== Homo sapiens TMEM62, Transmembrane protein 62 ==

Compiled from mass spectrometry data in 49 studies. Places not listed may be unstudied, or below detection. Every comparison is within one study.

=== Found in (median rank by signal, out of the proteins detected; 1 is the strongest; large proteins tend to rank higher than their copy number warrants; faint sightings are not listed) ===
  chorionic villi; #910 of 1500 (1 study)
  GP2d cells; #3100 of 6700 (1 study)
  melanoma cells; #3500 of 7400 (1 study)
  prostate cancer organoids; #3700 of 7100 (1 study)
  Calu-3 cells; #3800 of 7400 (1 study)
  Calu-3 cells (Homo sapiens with Severe acute respiratory syndrome coronavirus 2); #4000 of 7400 (1 study)
  Caco-2 cells (Homo sapiens with Severe acute respiratory syndrome coronavirus 2); #4000 of 7400 (1 study)
  Caco-2 cells; #4100 of 7400 (1 study)
  HFF-1 cells (Homo sapiens with Human betaherpesvirus 5); #3500 of 5100 (1 study)
  intestinal organoid monolayers (Homo sapiens with microbial community); #4000 of 6300 (1 study)
  mesenchymal stem cells; #4100 of 6800 (1 study)
  D283 Med cells; #4900 of 9600 (1 study)
  LS1034 cells; #4500 of 7900 (1 study)
  N/TERT-1 keratinocytes; #4400 of 6900 (1 study)
  BT-474 cells; #4700 of 7700 (2 studies, 3400 to 6000)
  MDA-MB-231 cells; #5200 of 9400 (1 study)
  OV231 cells; #4700 of 7200 (1 study)
  liver metastasis; #4700 of 7000 (1 study)
  SU.86.86 cells; #5100 of 7900 (1 study)
  HT-29 cells; #5600 of 9100 (3 studies, 1100 to 5900)
  cultured cancer cells; #5400 of 8300 (1 study)
  LNCaP cells; #6100 of 8800 (1 study)
  colorectal tumor; #6600 of 10000 (1 study)
  SK-MEL-28 cells; #7000 of 11000 (1 study)
  Huh7 cells; #7500 of 11000 (1 study)

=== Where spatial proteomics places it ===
  nucleus (UniProt gives membrane); HEK293 cells

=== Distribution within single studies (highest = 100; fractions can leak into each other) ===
  SK-BR-3 cells 100, HCC1187 cells 55, HCC70 cells 53, HCC1954 cells 52, down to HCC1569 cells 20
  HCC1419 cells 100, T47D cells 26, BT-20 cells 19, SUM149PT cells 16, down to MCF7 cells 11
  MHH-CALL-2 cells 100, LC4-1 cells 80, COG-LL-356h cells 68, KOPN-8 cells 67, down to MOLT-13 cells 13

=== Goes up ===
  IFN-beta deltaS13 10x vs mock [human A549 lung epithelial cells carrying an ISG15-promoter Renilla reporter (AIR cells)]: 3.3-fold (n=3)
  nsp15 K290A EndoU mutant vs wild-type SARS-CoV-2 (72 h) [human stem cell-derived lung alveolar type II epithelial cells]: 2.3-fold (n=3)
  osteogenic induction for 14 days vs growth medium (day 0), mock control cells [human ASC/TERT1 adipose-derived mesenchymal stem cells carrying an empty vector]: quantified only in mock day 14 (n=3)
  ancestral SARS-CoV-2 (3 days) vs UV-inactivated ancestral virus [human Calu-3 lung adenocarcinoma cells]: 1.4-fold (n=3)
  ancestral SARS-CoV-2 (3 days) vs not infected [human Calu-3 lung adenocarcinoma cells]: 1.4-fold (n=3)
  alpha variant SARS-CoV-2 (3 days) vs not infected [human Calu-3 lung adenocarcinoma cells]: 1.6-fold (n=3)
  interferon gamma vs untreated [cultured human cardiac endothelial cells]: quantified only in Cardiac IFNγ (n=3)
  FBL knockdown vs scrambled control, 96 h [cultured human cells]: 1.4-fold (n=3)
  hypoxia (1% O2, 1 week) vs normoxia (21% O2) [human HEK293 wild-type cells]: 1.8-fold (n=3)
  HCMV infection (48 h) vs mock, in wild-type cells [human HFF-1 foreskin fibroblasts]: 4.3-fold (n=4)
  HCMV infection (72 h) vs mock, in wild-type cells [human HFF-1 foreskin fibroblasts]: 2.5-fold (n=4)
  HCMV infection (72 h) vs mock, in ZAP knockout cells [human HFF-1 foreskin fibroblasts]: 4-fold (n=4)
  replicative senescent vs proliferative [total lysate of human IMR90 lung fibroblasts]: 1.6-fold (n=4)
  replicative senescence vs proliferative cells [human IMR90 lung fibroblasts]: 1.6-fold (n=4)
  replicative senescence vs proliferative [human IMR90 lung fibroblasts]: 1.6-fold (n=4)
  day 1 vs day 0 of neuronal differentiation [H9 human embryonic stem cells differentiating into induced neurons by NGN2 induction]: 3.2-fold (n=2)
  day 2 vs day 0 of neuronal differentiation [H9 human embryonic stem cells differentiating into induced neurons by NGN2 induction]: 2.5-fold (n=2)
  day 4 vs day 0 of neuronal differentiation [H9 human embryonic stem cells differentiating into induced neurons by NGN2 induction]: 2.1-fold (n=2)
  day 6 vs day 0 of neuronal differentiation [H9 human embryonic stem cells differentiating into induced neurons by NGN2 induction]: 2.7-fold (n=2); this study has 3 more such comparisons
  day 7 of neuronal induction vs undifferentiated iPSCs [human iPSC-derived cells carrying doxycycline-inducible NGN2, cultured feeder-free]: quantified only in Day 7 neurons (n=3)
  day 14 of neuronal induction vs undifferentiated iPSCs [human iPSC-derived cells carrying doxycycline-inducible NGN2, cultured feeder-free]: quantified only in Day 14 neurons (n=3)
  compound T (48 h) vs DMSO [human LNCaP cells]: 1.5-fold (n=3)
  RMC-7977 (168 h) vs DMSO [human PANC-1 pancreatic cancer cells]: 1.8-fold (n=3)
  PC3 prostate cancer cells vs benign RWPE-1 cells, both in MEM [human PC3 prostate cancer cells vs human RWPE-1 benign prostate epithelial cells]: 1.7-fold (n=3)
  heat-inactivated MVA (12 h) vs mock-infected (12 h) [PMA-differentiated human THP-1 macrophages]: 1.7-fold (n=2)
  PMA-differentiated M0 macrophages vs undifferentiated THP-1 monocytes [PMA-differentiated human THP-1 macrophages vs human THP-1 cells]: 1.8-fold (n=3)
  2% DMSO vs N2B27 medium without DMSO [human naive pluripotent stem cells differentiated in 2D culture toward trophectoderm]: 1.9-fold

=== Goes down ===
  HIV-1 and SARS-CoV-2 co-infection vs mock [primary human brain astrocytes cultured from healthy cortical tissue]: 1.5-fold (n=3)
  5 µM FRB56 vs untreated [patient-derived GNS166 glioma stem cells cultured as adherent neural stem cell cultures]: 1.7-fold (n=4)
  CB039 (24 h) vs DMSO [human HCT-116 colon cancer cells]: 2.6-fold (n=4)
  CB093 (24 h) vs DMSO [human HCT-116 colon cancer cells]: 2.9-fold (n=4)
  squamous cell carcinoma vs adenocarcinoma [early-stage non-small cell lung cancer tumours]: 1.5-fold (n=32)
  large cell neuroendocrine carcinoma vs adenocarcinoma [early-stage non-small cell lung cancer tumours]: 1.4-fold (n=10)
  JNJ-64619178 plus indisulam (96 h) vs DMSO [human PSN1 pancreatic cancer cells]: 2.2-fold (n=8)
  10 µM TBBPA vs DMSO (8 days) [in vitro differentiated human SGBS adipocytes]: 1.8-fold (n=4)
  temozolomide for 6 days vs untreated [human U251 glioblastoma cells under continuous temozolomide treatment]: 2.3-fold (n=5)

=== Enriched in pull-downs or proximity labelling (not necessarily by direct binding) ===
  x-alk-IAA probe with UV vs DMSO vehicle [neutravidin pull-downs of clicked probe-labeled proteins from human epithelial cancer cells]: quantified only in x-alk-IAA UV (n=4)
  x-alk-IAA probe with UV vs without UV [neutravidin pull-downs of clicked probe-labeled proteins from human epithelial cancer cells]: 23-fold (n=4)